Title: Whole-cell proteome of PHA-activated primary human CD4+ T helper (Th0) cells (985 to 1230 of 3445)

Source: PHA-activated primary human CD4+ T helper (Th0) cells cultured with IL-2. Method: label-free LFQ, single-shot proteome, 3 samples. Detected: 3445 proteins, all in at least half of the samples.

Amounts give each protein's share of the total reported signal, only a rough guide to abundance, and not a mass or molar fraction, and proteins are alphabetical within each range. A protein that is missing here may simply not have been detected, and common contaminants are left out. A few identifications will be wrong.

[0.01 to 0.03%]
{"gene": "ABHD14B", "description": "Putative protein-lysine deacylase ABHD14B"}
{"gene": "ACOT7", "description": "Cytosolic acyl coenzyme A thioester hydrolase"}
{"gene": "ACTL6A", "description": "Actin-like protein 6A"}
{"gene": "ACTR1B", "description": "Beta-centractin"}
{"gene": "ADA", "description": "Adenosine deaminase"}
{"gene": "ADD3", "description": "Gamma-adducin"}
{"gene": "AK4", "description": "Adenylate kinase 4, mitochondrial"}
{"gene": "AP1B1", "description": "AP-1 complex subunit beta-1"}
{"gene": "AP1G1", "description": "AP-1 complex subunit gamma-1"}
{"gene": "AP2M1", "description": "AP-2 complex subunit mu"}
{"gene": "AP3B1", "description": "AP-3 complex subunit beta-1"}
{"gene": "AP3D1", "description": "AP-3 complex subunit delta-1"}
{"gene": "APBB1IP", "description": "Amyloid beta A4 precursor protein-binding family B member 1-interacting protein"}
{"gene": "APEH", "description": "Acylamino-acid-releasing enzyme"}
{"gene": "APMAP", "description": "Adipocyte plasma membrane-associated protein"}
{"gene": "APOBR", "description": "Apolipoprotein B receptor"}
{"gene": "APOD", "description": "Apolipoprotein D"}
{"gene": "APOL2", "description": "Apolipoprotein L2"}
{"gene": "ARF6", "description": "ADP-ribosylation factor 6"}
{"gene": "ARHGAP1", "description": "Rho GTPase-activating protein 1"}
{"gene": "ARHGEF2", "description": "Rho guanine nucleotide exchange factor 2"}
{"gene": "ARPC5L", "description": "Actin-related protein 2/3 complex subunit 5-like protein"}
{"gene": "ASNS", "description": "Asparagine synthetase [glutamine-hydrolyzing]"}
{"gene": "ATP6V1B2", "description": "V-type proton ATPase subunit B, brain isoform"}
{"gene": "BAX", "description": "Apoptosis regulator BAX"}
{"gene": "BAZ1B", "description": "Tyrosine-protein kinase BAZ1B"}
{"gene": "BCLAF1", "description": "Bcl-2-associated transcription factor 1"}
{"gene": "BIN2", "description": "Bridging integrator 2"}
{"gene": "BLVRA", "description": "Biliverdin reductase A"}
{"gene": "C1QBP", "description": "Complement component 1 Q subcomponent-binding protein, mitochondrial"}
{"gene": "CAPZA2", "description": "F-actin-capping protein subunit alpha-2"}
{"gene": "CASP3", "description": "Caspase-3"}
{"gene": "CAST", "description": "Calpastatin"}
{"gene": "CD2", "description": "T-cell surface antigen CD2"}
{"gene": "CD3D", "description": "T-cell surface glycoprotein CD3 delta chain"}
{"gene": "CD47", "description": "Leukocyte surface antigen CD47"}
{"gene": "CDC5L", "description": "Cell division cycle 5-like protein"}
{"gene": "CDK11B", "description": "Cyclin-dependent kinase 11B"}
{"gene": "CGGBP1", "description": "CGG triplet repeat-binding protein 1"}
{"gene": "CHCHD2/CHCHD2P9", "description": "Coiled-coil-helix-coiled-coil-helix domain-containing protein 2"}
{"gene": "CHMP4A", "description": "Charged multivesicular body protein 4a"}
{"gene": "CIAPIN1", "description": "Anamorsin"}
{"gene": "CLINT1", "description": "Clathrin interactor 1"}
{"gene": "CLIP1", "description": "CAP-Gly domain-containing linker protein 1"}
{"gene": "CLTA", "description": "Clathrin light chain A"}
{"gene": "COX6C", "description": "Cytochrome c oxidase subunit 6C"}
{"gene": "CPPED1", "description": "Serine/threonine-protein phosphatase CPPED1"}
{"gene": "CRKL", "description": "Crk-like protein"}
{"gene": "DHX30", "description": "ATP-dependent RNA helicase DHX30"}
{"gene": "DLAT", "description": "Dihydrolipoyllysine-residue acetyltransferase component of pyruvate dehydrogenase complex, mitochondrial"}
{"gene": "DNAJA2", "description": "DnaJ homolog subfamily A member 2"}
{"gene": "DNAJC9", "description": "DnaJ homolog subfamily C member 9"}
{"gene": "DPYSL2", "description": "Dihydropyrimidinase-related protein 2"}
{"gene": "DRG1", "description": "Developmentally-regulated GTP-binding protein 1"}
{"gene": "DSTN", "description": "Destrin"}
{"gene": "DYNC1I2", "description": "Cytoplasmic dynein 1 intermediate chain 2"}
{"gene": "ECHS1", "description": "Enoyl-CoA hydratase, mitochondrial"}
{"gene": "ECPAS", "description": "Proteasome adapter and scaffold protein ECM29"}
{"gene": "EDF1", "description": "Endothelial differentiation-related factor 1"}
{"gene": "EIF2A", "description": "Eukaryotic translation initiation factor 2A"}
{"gene": "EIF3J", "description": "Eukaryotic translation initiation factor 3 subunit J"}
{"gene": "EIF6", "description": "Eukaryotic translation initiation factor 6"}
{"gene": "ELMO1", "description": "Engulfment and cell motility protein 1"}
{"gene": "EMD", "description": "Emerin"}
{"gene": "FYB1", "description": "FYN-binding protein 1"}
{"gene": "GATD3", "description": "Glutamine amidotransferase-like class 1 domain-containing protein 3, mitochondrial"}
{"gene": "GDI1", "description": "Rab GDP dissociation inhibitor alpha"}
{"gene": "GFPT1", "description": "Glutamine--fructose-6-phosphate aminotransferase [isomerizing] 1"}
{"gene": "GLG1", "description": "Golgi apparatus protein 1"}
{"gene": "GSS", "description": "Glutathione synthetase"}
{"gene": "HK2", "description": "Hexokinase-2"}
{"gene": "HLA-DRB1", "description": "HLA class II histocompatibility antigen, DRB1 beta chain"}
{"gene": "IPO4", "description": "Importin-4"}
{"gene": "ITGB1", "description": "Integrin beta-1"}
{"gene": "KCNAB2", "description": "Voltage-gated potassium channel subunit beta-2"}
{"gene": "KIF11", "description": "Kinesin-like protein KIF11"}
{"gene": "KLC1", "description": "Kinesin light chain 1"}
{"gene": "KPNA6/KPNA5", "description": "Importin subunit alpha-7"}
{"gene": "KYAT3", "description": "Kynurenine--oxoglutarate transaminase 3"}
{"gene": "LARP1", "description": "La-related protein 1"}
{"gene": "LIG1", "description": "DNA ligase 1"}
{"gene": "LIMD2", "description": "LIM domain-containing protein 2"}
{"gene": "LRRC47", "description": "Leucine-rich repeat-containing protein 47"}
{"gene": "LSM6", "description": "U6 snRNA-associated Sm-like protein LSm6"}
{"gene": "LYPLA1", "description": "Acyl-protein thioesterase 1"}
{"gene": "LYPLA2", "description": "Acyl-protein thioesterase 2"}
{"gene": "MESD", "description": "LRP chaperone MESD"}
{"gene": "MEX3D", "description": "RNA-binding protein MEX3D"}
{"gene": "MRTO4", "description": "mRNA turnover protein 4 homolog"}
{"gene": "MTREX", "description": "Exosome RNA helicase MTR4"}
{"gene": "MYH14", "description": "Myosin-14"}
{"gene": "NAA10", "description": "N-alpha-acetyltransferase 10"}
{"gene": "NANS", "description": "N-acetylneuraminate-9-phosphate synthase"}
{"gene": "NCAPH", "description": "Condensin complex subunit 2"}
{"gene": "NCBP1", "description": "Nuclear cap-binding protein subunit 1"}
{"gene": "NCKAP1L", "description": "Nck-associated protein 1-like"}
{"gene": "NDUFB10", "description": "NADH dehydrogenase [ubiquinone] 1 beta subcomplex subunit 10"}
{"gene": "NDUFS2", "description": "NADH dehydrogenase [ubiquinone] iron-sulfur protein 2, mitochondrial"}
{"gene": "NDUFV1", "description": "NADH dehydrogenase [ubiquinone] flavoprotein 1, mitochondrial"}
{"gene": "NEDD8", "description": "Ubiquitin-like protein NEDD8"}
{"gene": "NRDC", "description": "Nardilysin"}
{"gene": "NUCB1", "description": "Nucleobindin-1"}
{"gene": "NUP153", "description": "Nuclear pore complex protein Nup153"}
{"gene": "NUP205", "description": "Nuclear pore complex protein Nup205"}
{"gene": "NUP98", "description": "Nuclear pore complex protein Nup98-Nup96"}
{"gene": "OAS2", "description": "2'-5'-oligoadenylate synthase 2"}
{"gene": "OPA1", "description": "Dynamin-like GTPase OPA1, mitochondrial"}
{"gene": "OXCT1", "description": "Succinyl-CoA:3-ketoacid coenzyme A transferase 1, mitochondrial"}
{"gene": "OXSR1", "description": "Serine/threonine-protein kinase OSR1"}
{"gene": "PABPN1/BCL2L2", "description": "Polyadenylate-binding protein 2"}
{"gene": "PARP14", "description": "Protein mono-ADP-ribosyltransferase PARP14"}
{"gene": "PCK2", "description": "Phosphoenolpyruvate carboxykinase [GTP], mitochondrial"}
{"gene": "PCNP", "description": "PEST proteolytic signal-containing nuclear protein"}
{"gene": "PDS5B", "description": "Sister chromatid cohesion protein PDS5 homolog B"}
{"gene": "PFDN1", "description": "Prefoldin subunit 1"}
{"gene": "PFDN2", "description": "Prefoldin subunit 2"}
{"gene": "PFDN5", "description": "Prefoldin subunit 5"}
{"gene": "PFDN6", "description": "Prefoldin subunit 6"}
{"gene": "PGLS", "description": "6-phosphogluconolactonase"}
{"gene": "PITPNB", "description": "Phosphatidylinositol transfer protein beta isoform"}
{"gene": "PITRM1", "description": "Presequence protease, mitochondrial"}
{"gene": "PKN1", "description": "Serine/threonine-protein kinase N1"}
{"gene": "PPA2", "description": "Inorganic pyrophosphatase 2, mitochondrial"}
{"gene": "PSMD14", "description": "26S proteasome non-ATPase regulatory subunit 14"}
{"gene": "PSMD4", "description": "26S proteasome non-ATPase regulatory subunit 4"}
{"gene": "PSMD5", "description": "26S proteasome non-ATPase regulatory subunit 5"}
{"gene": "PSMD9", "description": "26S proteasome non-ATPase regulatory subunit 9"}
{"gene": "PTPN1", "description": "Tyrosine-protein phosphatase non-receptor type 1"}
{"gene": "RAB14", "description": "Ras-related protein Rab-14"}
{"gene": "RAB5C", "description": "Ras-related protein Rab-5C"}
{"gene": "RAB6A/RAB6B", "description": "Ras-related protein Rab-6A"}
{"gene": "RAB8A", "description": "Ras-related protein Rab-8A"}
{"gene": "RAD50", "description": "DNA repair protein RAD50"}
{"gene": "RAP1GDS1", "description": "Rap1 GTPase-GDP dissociation stimulator 1"}
{"gene": "RAVER1", "description": "Ribonucleoprotein PTB-binding 1"}
{"gene": "RBM25", "description": "RNA-binding protein 25"}
{"gene": "RBM4", "description": "RNA-binding protein 4"}
{"gene": "RNPEP", "description": "Aminopeptidase B"}
{"gene": "ROCK1", "description": "Rho-associated protein kinase 1"}
{"gene": "RPL38", "description": "Large ribosomal subunit protein eL38"}
{"gene": "RTN4", "description": "Reticulon-4"}
{"gene": "S100A10", "description": "Protein S100-A10"}
{"gene": "SACM1L", "description": "Phosphatidylinositol-3-phosphatase SAC1"}
{"gene": "SAR1A", "description": "Small COPII coat GTPase SAR1A"}
{"gene": "SEC13", "description": "Protein SEC13 homolog"}
{"gene": "SEC31A", "description": "Protein transport protein Sec31A"}
{"gene": "SF3A2", "description": "Splicing factor 3A subunit 2"}
{"gene": "SLC25A20", "description": "Mitochondrial carnitine/acylcarnitine carrier protein"}
{"gene": "SLC25A24", "description": "Mitochondrial adenyl nucleotide antiporter SLC25A24"}
{"gene": "SMARCA2", "description": "SWI/SNF-related matrix-associated actin-dependent regulator of chromatin subfamily A member 2"}
{"gene": "SNAP23", "description": "Synaptosomal-associated protein 23"}
{"gene": "SNRNP40", "description": "U5 small nuclear ribonucleoprotein 40 kDa protein"}
{"gene": "SNW1", "description": "SNW domain-containing protein 1"}
{"gene": "SP100", "description": "Nuclear autoantigen Sp-100"}
{"gene": "SPCS2", "description": "Signal peptidase complex subunit 2"}
{"gene": "SRM", "description": "Spermidine synthase"}
{"gene": "SRP72", "description": "Signal recognition particle subunit SRP72"}
{"gene": "SRSF10", "description": "Serine/arginine-rich splicing factor 10"}
{"gene": "SRSF9", "description": "Serine/arginine-rich splicing factor 9"}
{"gene": "SSR1", "description": "Translocon-associated protein subunit alpha"}
{"gene": "SSR4", "description": "Translocon-associated protein subunit delta"}
{"gene": "STING1", "description": "Stimulator of interferon genes protein"}
{"gene": "STOM", "description": "Stomatin"}
{"gene": "STOML2", "description": "Stomatin-like protein 2, mitochondrial"}
{"gene": "SUCLG1", "description": "Succinate--CoA ligase [ADP/GDP-forming] subunit alpha, mitochondrial"}
{"gene": "TBCB", "description": "Tubulin-folding cofactor B"}
{"gene": "TBL1XR1", "description": "F-box-like/WD repeat-containing protein TBL1XR1"}
{"gene": "TCAF2", "description": "TRPM8 channel-associated factor 2"}
{"gene": "TERF2IP", "description": "Telomeric repeat-binding factor 2-interacting protein 1"}
{"gene": "TIAL1", "description": "Nucleolysin TIAR"}
{"gene": "TMED10", "description": "Transmembrane emp24 domain-containing protein 10"}
{"gene": "TMED9", "description": "Transmembrane emp24 domain-containing protein 9"}
{"gene": "TOMM70", "description": "Mitochondrial import receptor subunit TOM70"}
{"gene": "TRBC2/TRBC1", "description": "T cell receptor beta constant 2"}
{"gene": "TUBA1C", "description": "Tubulin alpha-1C chain"}
{"gene": "TXNDC17", "description": "Thioredoxin domain-containing protein 17"}
{"gene": "U2SURP", "description": "U2 snRNP-associated SURP motif-containing protein"}
{"gene": "UHRF1", "description": "E3 ubiquitin-protein ligase UHRF1"}
{"gene": "UPP1", "description": "Uridine phosphorylase 1"}
{"gene": "VAMP8", "description": "Vesicle-associated membrane protein 8"}
{"gene": "VPS29", "description": "Vacuolar protein sorting-associated protein 29"}
{"gene": "VPS4B", "description": "Vacuolar protein sorting-associated protein 4B"}
{"gene": "WBP11", "description": "WW domain-binding protein 11"}
{"gene": "XPO7", "description": "Exportin-7"}

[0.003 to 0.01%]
{"gene": "ACADM", "protein": "Medium-chain specific acyl-CoA dehydrogenase, mitochondrial"}
{"gene": "ADSS2", "protein": "Adenylosuccinate synthetase isozyme 2"}
{"gene": "AP1M1", "protein": "AP-1 complex subunit mu-1"}
{"gene": "ARF4", "protein": "ADP-ribosylation factor 4"}
{"gene": "ARHGAP4", "protein": "Rho GTPase-activating protein 4"}
{"gene": "BCCIP", "protein": "BRCA2 and CDKN1A-interacting protein"}
{"gene": "BIN1", "protein": "Myc box-dependent-interacting protein 1"}
{"gene": "CCDC47", "protein": "PAT complex subunit CCDC47"}
{"gene": "CD4", "protein": "T-cell surface glycoprotein CD4"}
{"gene": "CD59", "protein": "CD59 glycoprotein"}
{"gene": "CHERP", "protein": "Calcium homeostasis endoplasmic reticulum protein"}
{"gene": "COPS2", "protein": "COP9 signalosome complex subunit 2"}
{"gene": "COPS3", "protein": "COP9 signalosome complex subunit 3"}
{"gene": "CTSS", "protein": "Cathepsin S"}
{"gene": "CUL3", "protein": "Cullin-3"}
{"gene": "DDX19B/DDX19A", "protein": "ATP-dependent RNA helicase DDX19B"}
{"gene": "DNPEP", "protein": "Aspartyl aminopeptidase"}
{"gene": "DTX3L", "protein": "E3 ubiquitin-protein ligase DTX3L"}
{"gene": "EIF4E", "protein": "Eukaryotic translation initiation factor 4E"}
{"gene": "FDPS", "protein": "Farnesyl pyrophosphate synthase"}
{"gene": "GATAD2A", "protein": "Transcriptional repressor p66-alpha"}
{"gene": "GIT2", "protein": "ARF GTPase-activating protein GIT2"}
{"gene": "GSTM2", "protein": "Glutathione S-transferase Mu 2"}
{"gene": "HAT1", "protein": "Histone acetyltransferase type B catalytic subunit"}
{"gene": "HDLBP", "protein": "Vigilin"}
{"gene": "HNRNPH2", "protein": "Heterogeneous nuclear ribonucleoprotein H2"}
{"gene": "HPGD", "protein": "15-hydroxyprostaglandin dehydrogenase [NAD(+)]"}
{"gene": "IST1", "protein": "IST1 homolog"}
{"gene": "LETM1", "protein": "Mitochondrial proton/calcium exchanger protein"}
{"gene": "LNPEP", "protein": "Leucyl-cystinyl aminopeptidase"}
{"gene": "MRPL12", "protein": "Large ribosomal subunit protein bL12m"}
{"gene": "MSH6", "protein": "DNA mismatch repair protein Msh6"}
{"gene": "NMT1", "protein": "Glycylpeptide N-tetradecanoyltransferase 1"}
{"gene": "NUCB2", "protein": "Nucleobindin-2"}
{"gene": "OGT", "protein": "UDP-N-acetylglucosamine--peptide N-acetylglucosaminyltransferase 110 kDa subunit"}
{"gene": "OPTN", "protein": "Optineurin"}
{"gene": "PDAP1", "protein": "28 kDa heat- and acid-stable phosphoprotein"}
{"gene": "PES1", "protein": "Pescadillo homolog"}
{"gene": "POLD1", "protein": "DNA polymerase delta catalytic subunit"}
{"gene": "POLR2A", "protein": "DNA-directed RNA polymerase II subunit RPB1"}
{"gene": "PPP1CB", "protein": "Serine/threonine-protein phosphatase PP1-beta catalytic subunit"}
{"gene": "PPP2R5D", "protein": "Serine/threonine-protein phosphatase 2A 56 kDa regulatory subunit delta isoform"}
{"gene": "PPP6R1", "protein": "Serine/threonine-protein phosphatase 6 regulatory subunit 1"}
{"gene": "PPT1", "protein": "Palmitoyl-protein thioesterase 1"}
{"gene": "PRDX4", "protein": "Peroxiredoxin-4"}
{"gene": "RCSD1", "protein": "CapZ-interacting protein"}
{"gene": "RFC2", "protein": "Replication factor C subunit 2"}
{"gene": "SART3", "protein": "Spliceosome associated factor 3, U4/U6 recycling protein"}
{"gene": "SDHB", "protein": "Succinate dehydrogenase [ubiquinone] iron-sulfur subunit, mitochondrial"}
{"gene": "SEC61B", "protein": "Protein transport protein Sec61 subunit beta"}
{"gene": "SMAP2", "protein": "Stromal membrane-associated protein 2"}
{"gene": "SNRPC", "protein": "U1 small nuclear ribonucleoprotein C"}
{"gene": "SOD2", "protein": "Superoxide dismutase [Mn], mitochondrial"}
{"gene": "SRPRA", "protein": "Signal recognition particle receptor subunit alpha"}
{"gene": "STIM1", "protein": "Stromal interaction molecule 1"}
{"gene": "TPD52L2", "protein": "Tumor protein D54"}
{"gene": "TRIM25", "protein": "E3 ubiquitin/ISG15 ligase TRIM25"}
{"gene": "TRMT112", "protein": "Multifunctional methyltransferase subunit TRM112-like protein"}
{"gene": "TXNL1", "protein": "Thioredoxin-like protein 1"}
{"gene": "UBQLN1", "protein": "Ubiquilin-1"}
{"gene": "UNC45A", "protein": "Protein unc-45 homolog A"}
{"gene": "XPOT", "protein": "Exportin-T"}